== Macaca fascicularis EGM_08841, Haloacid dehalogenase-like hydrolase domain-containing protein 2 [G7PWR1] ==

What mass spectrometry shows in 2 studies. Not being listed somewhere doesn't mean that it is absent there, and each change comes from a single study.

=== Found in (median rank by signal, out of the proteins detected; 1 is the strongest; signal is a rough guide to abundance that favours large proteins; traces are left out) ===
- spinal cord: #840 of 5200 (1 study)
- cerebral cortex: #1000 of 5300 (1 study)
- liver: #1400 of 4300 (1 study)